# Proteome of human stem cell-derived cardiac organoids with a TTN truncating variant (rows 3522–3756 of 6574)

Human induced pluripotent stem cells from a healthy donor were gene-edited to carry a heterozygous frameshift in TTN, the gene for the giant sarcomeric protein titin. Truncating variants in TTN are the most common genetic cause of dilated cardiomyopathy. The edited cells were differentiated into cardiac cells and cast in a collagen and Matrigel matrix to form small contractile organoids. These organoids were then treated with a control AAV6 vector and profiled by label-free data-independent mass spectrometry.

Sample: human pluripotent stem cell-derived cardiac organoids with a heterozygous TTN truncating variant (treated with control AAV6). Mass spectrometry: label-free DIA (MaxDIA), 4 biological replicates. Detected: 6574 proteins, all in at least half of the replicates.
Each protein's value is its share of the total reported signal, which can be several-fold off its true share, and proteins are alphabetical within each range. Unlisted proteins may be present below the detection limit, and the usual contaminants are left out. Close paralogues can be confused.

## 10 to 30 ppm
* ABCA12, Glucosylceramide transporter ABCA12
* ABCF3, ATP-binding cassette sub-family F member 3
* ACP3, Prostatic acid phosphatase
* ACY1, Aminoacylase-1
* AMPD2, AMP deaminase 2
* ARAP1, Arf-GAP with Rho-GAP domain, ANK repeat and PH domain-containing protein 1
* ARID1B, AT-rich interactive domain-containing protein 1B
* ARMCX3, Armadillo repeat-containing X-linked protein 3
* ATL3, Atlastin-3
* ATP12A, Potassium-transporting ATPase alpha chain 2
* ATP6V1C2, V-type proton ATPase subunit C 2
* ATP6V1D, V-type proton ATPase subunit D
* AVEN, Cell death regulator Aven
* BABAM1, BRISC and BRCA1-A complex member 1
* BABAM2, BRISC and BRCA1-A complex member 2
* BCO2, Carotenoid-cleaving dioxygenase, mitochondrial
* BMS1, Ribosome biogenesis protein BMS1 homolog
* CAB39, Calcium-binding protein 39
* CCNB1, G2/mitotic-specific cyclin-B1
* CDH13, Cadherin-13
* CDK8/CDK19, Cyclin-dependent kinase 8
* CDKN1A, Cyclin-dependent kinase inhibitor 1
* CETN2, Centrin-2
* CHD6, Chromodomain-helicase-DNA-binding protein 6
* CHMP2A, Charged multivesicular body protein 2a
* CIAO2B, Cytosolic iron-sulfur assembly component 2B
* CIAO3, Cytosolic iron-sulfur assembly component 3
* CKMT1A, Creatine kinase U-type, mitochondrial
* CLINT1, Clathrin interactor 1
* CLIP1, CAP-Gly domain-containing linker protein 1
* CLYBL, Citramalyl-CoA lyase, mitochondrial
* CMSS1, Protein CMSS1
* COA6, Cytochrome c oxidase assembly factor 6 homolog
* COG7, Conserved oligomeric Golgi complex subunit 7
* COMMD1, COMM domain-containing protein 1
* COMMD2, COMM domain-containing protein 2
* CORIN, Atrial natriuretic peptide-converting enzyme
* COX20, Cytochrome c oxidase assembly protein COX20, mitochondrial
* CPEB4, Cytoplasmic polyadenylation element-binding protein 4
* CPPED1, Serine/threonine-protein phosphatase CPPED1
* CREB1, Cyclic AMP-responsive element-binding protein 1
* CTDP1, RNA polymerase II subunit A C-terminal domain phosphatase
* CUL7, Cullin-7
* CYP2J2, Cytochrome P450 2J2
* CYTH2, Cytohesin-2
* DAP, Death-associated protein 1
* DAPK3, Death-associated protein kinase 3
* DDHD1, Phospholipase DDHD1
* DHX29, ATP-dependent RNA helicase DHX29
* DLGAP4, Disks large-associated protein 4
* EED, Polycomb protein EED
* EFNB3, Ephrin-B3
* EMC8, ER membrane protein complex subunit 8
* ENPP4, Bis(5'-adenosyl)-triphosphatase ENPP4
* EPHX2, Bifunctional epoxide hydrolase 2
* EPN1, Epsin-1
* ESRP1, Epithelial splicing regulatory protein 1
* EXD2, Exonuclease 3'-5' domain-containing protein 2
* EXOSC3, Exosome complex component RRP40
* EXOSC7, Exosome complex component RRP42
* F11R, Junctional adhesion molecule A
* FAM177A1, Protein FAM177A1
* FBXO30, F-box only protein 30
* FNTB, Protein farnesyltransferase subunit beta
* FOCAD, Focadhesin
* FUCA2, Plasma alpha-L-fucosidase
* GAK, Cyclin-G-associated kinase
* GBF1, Golgi-specific brefeldin A-resistance guanine nucleotide exchange factor 1
* GCLC, Glutamate--cysteine ligase catalytic subunit
* GLMN, Glomulin
* GLYR1, Cytokine-like nuclear factor N-PAC
* GNAO1, Guanine nucleotide-binding protein G(o) subunit alpha
* GNPDA2, Glucosamine-6-phosphate deaminase 2
* GTF2F1, General transcription factor IIF subunit 1
* GUCY1B1, Guanylate cyclase soluble subunit beta-1
* HDAC6, Protein deacetylase HDAC6
* HECTD4, Probable E3 ubiquitin-protein ligase HECTD4
* HEPH, Hephaestin
* HEXIM1, Protein HEXIM1
* HM13, Signal peptide peptidase
* IGF1R, Insulin-like growth factor 1 receptor
* IK, Protein Red
* IMPACT, Protein IMPACT
* IMPDH1, Inosine-5'-monophosphate dehydrogenase 1
* INTS3, Integrator complex subunit 3
* IQSEC1, IQ motif and SEC7 domain-containing protein 1
* ITGA6, Integrin alpha-6
* ITGB3, Integrin beta-3
* KAT8, Histone acetyltransferase KAT8
* KIF2A, Kinesin-like protein KIF2A
* KYAT3, Kynurenine--oxoglutarate transaminase 3
* LAGE3, EKC/KEOPS complex subunit LAGE3
* LAMTOR3, Ragulator complex protein LAMTOR3
* LDB1, LIM domain-binding protein 1
* LIG1, DNA ligase 1
* LRBA, Lipopolysaccharide-responsive and beige-like anchor protein
* LRRC17, Leucine-rich repeat-containing protein 17
* LRSAM1, E3 ubiquitin-protein ligase LRSAM1
* MAN1A2, Mannosyl-oligosaccharide 1,2-alpha-mannosidase IB
* MAN1B1, Endoplasmic reticulum mannosyl-oligosaccharide 1,2-alpha-mannosidase
* MAN2B1, Lysosomal alpha-mannosidase
* MAP2K1, Dual specificity mitogen-activated protein kinase kinase 1
* MAPK8IP3, C-Jun-amino-terminal kinase-interacting protein 3
* MASP1, Mannan-binding lectin serine protease 1
* MCMBP, Mini-chromosome maintenance complex-binding protein
* MCRIP1, Mapk-regulated corepressor-interacting protein 1
* MCUR1, Mitochondrial calcium uniporter regulator 1
* ME1, NADP-dependent malic enzyme
* MED16, Mediator of RNA polymerase II transcription subunit 16
* MED24, Mediator of RNA polymerase II transcription subunit 24
* MED4, Mediator of RNA polymerase II transcription subunit 4
* MEST, Mesoderm-specific transcript homolog protein
* METTL15, 12S rRNA N(4)-cytidine methyltransferase METTL15
* MFN1, Mitofusin-1
* MINPP1, Multiple inositol polyphosphate phosphatase 1
* MLF2, Myeloid leukemia factor 2
* MOB2, MOB kinase activator 2
* MROH1, Maestro heat-like repeat-containing protein family member 1
* MRPL33, Large ribosomal subunit protein bL33m
* MRPS5, Small ribosomal subunit protein uS5m
* MRRF, Ribosome-recycling factor, mitochondrial
* MTARC2, Mitochondrial amidoxime reducing component 2
* MTMR9, Myotubularin-related protein 9
* MTR, Methionine synthase
* MYADM, Myeloid-associated differentiation marker
* MYO1E, Unconventional myosin-Ie
* N4BP1, NEDD4-binding protein 1
* NAAA, N-acylethanolamine-hydrolyzing acid amidase
* NCAPD2, Condensin complex subunit 1
* NCOR1, Nuclear receptor corepressor 1
* NCS1, Neuronal calcium sensor 1
* NDRG4, Protein NDRG4
* NECAP1, Adaptin ear-binding coat-associated protein 1
* NEDD4, E3 ubiquitin-protein ligase NEDD4
* NELFCD, Negative elongation factor C/D
* NELFE, Negative elongation factor E
* NEMF, Ribosome quality control complex subunit NEMF
* NUDT3, Diphosphoinositol polyphosphate phosphohydrolase 1
* NUP188, Nucleoporin NUP188
* OSTC, Oligosaccharyltransferase complex subunit OSTC
* OTUD6B, Deubiquitinase OTUD6B
* P3H2, Prolyl 3-hydroxylase 2
* PACSIN3, Protein kinase C and casein kinase substrate in neurons protein 3
* PARD3, Partitioning defective 3 homolog
* PATL1, Protein PAT1 homolog 1
* PCDH20, Protocadherin-20
* PDE4DIP, Myomegalin
* PDS5A, Sister chromatid cohesion protein PDS5 homolog A
* PEX14, Peroxisomal membrane protein PEX14
* PHKB, Phosphorylase b kinase regulatory subunit beta
* PIGT, GPI-anchor transamidase component PIGT
* PLD1, Phospholipase D1
* POGLUT2, Protein O-glucosyltransferase 2
* POLD1, DNA polymerase delta catalytic subunit
* POLE, DNA polymerase epsilon catalytic subunit A
* POLI, DNA polymerase iota
* PPIG, Peptidyl-prolyl cis-trans isomerase G
* PPP1R12C, Protein phosphatase 1 regulatory subunit 12C
* PPP1R8, Nuclear inhibitor of protein phosphatase 1
* PPP4R2, Serine/threonine-protein phosphatase 4 regulatory subunit 2
* PPP6R3, Serine/threonine-protein phosphatase 6 regulatory subunit 3
* PPWD1, Peptidylprolyl isomerase domain and WD repeat-containing protein 1
* PQBP1, Polyglutamine-binding protein 1
* PRKCA, Protein kinase C alpha type
* PRKG1, cGMP-dependent protein kinase 1
* PRNP, Major prion protein
* PRPF3, U4/U6 small nuclear ribonucleoprotein Prp3
* PRRC2C, Protein PRRC2C
* PTK2, Focal adhesion kinase 1
* QRSL1, Glutamyl-tRNA(Gln) amidotransferase subunit A, mitochondrial
* RABGEF1, Rab5 GDP/GTP exchange factor
* RABL3, Rab-like protein 3
* RANBP9, Ran-binding protein 9
* RAP2C, Ras-related protein Rap-2c
* RASAL2, Ras GTPase-activating protein nGAP
* RBMS1, RNA-binding motif, single-stranded-interacting protein 1
* RCOR1, REST corepressor 1
* RFC3, Replication factor C subunit 3
* RICTOR, Rapamycin-insensitive companion of mTOR
* RMND1, Required for meiotic nuclear division protein 1 homolog
* RNF214, RING finger protein 214
* RPRD1A, Regulation of nuclear pre-mRNA domain-containing protein 1A
* SCOC, Short coiled-coil protein
* SDR16C5, Epidermal retinol dehydrogenase 2
* SEC24A, Protein transport protein Sec24A
* SEC63, Translocation protein SEC63 homolog
* SELENOF, Selenoprotein F
* SEPTIN4, Septin-4
* SHOC2, Leucine-rich repeat protein SHOC-2
* SLC30A9, Proton-coupled zinc antiporter SLC30A9, mitochondrial
* SLC44A2, Choline transporter-like protein 2
* SMAP2, Stromal membrane-associated protein 2
* SMIM20, Small integral membrane protein 20
* SNW1, SNW domain-containing protein 1
* SRL, Sarcalumenin
* SRP19, Signal recognition particle 19 kDa protein
* SRSF11, Serine/arginine-rich splicing factor 11
* SSU72, RNA polymerase II subunit A C-terminal domain phosphatase SSU72
* STAT6, Signal transducer and activator of transcription 6
* STK3, Serine/threonine-protein kinase 3
* STRIP1, Striatin-interacting protein 1
* STX18, Syntaxin-18
* SUPT6H, Transcription elongation factor SPT6
* SUPV3L1, ATP-dependent RNA helicase SUPV3L1, mitochondrial
* TAF6L, TAF6-like RNA polymerase II p300/CBP-associated factor-associated factor 65 kDa subunit 6L
* TAOK2, Serine/threonine-protein kinase TAO2
* TBC1D7, TBC1 domain family member 7
* TEX10, Testis-expressed protein 10
* TIMM17B, Mitochondrial import inner membrane translocase subunit Tim17-B
* TIMM22, Mitochondrial import inner membrane translocase subunit Tim22
* TIMM23/TIMM23B, Mitochondrial import inner membrane translocase subunit Tim23
* TMEM106B, Transmembrane protein 106B
* TMEM165, Putative divalent cation/proton antiporter TMEM165
* TMEM245, Transmembrane protein 245
* TNFAIP8, Tumor necrosis factor alpha-induced protein 8
* TOMM7, Mitochondrial import receptor subunit TOM7 homolog
* TRIM24, Transcription intermediary factor 1-alpha
* TRIP13, Pachytene checkpoint protein 2 homolog
* TTC9C, Tetratricopeptide repeat protein 9C
* TUBB2B, Tubulin beta-2B chain
* TUT4, Terminal uridylyltransferase 4
* TXLNA, Alpha-taxilin
* TXNDC9, Thioredoxin domain-containing protein 9
* UBXN6, UBX domain-containing protein 6
* UFSP2, Ufm1-specific protease 2
* UNC119B, Protein unc-119 homolog B
* URB1, Nucleolar pre-ribosomal-associated protein 1
* VAMP3, Vesicle-associated membrane protein 3
* WASHC4, WASH complex subunit 4
* WDR33, pre-mRNA 3' end processing protein WDR33
* WTAP, Pre-mRNA-splicing regulator WTAP
* XRCC4, DNA repair protein XRCC4
* XRN1, 5'-3' exoribonuclease 1
* ZC3H14, Zinc finger CCCH domain-containing protein 14
* ZNF346, Zinc finger protein 346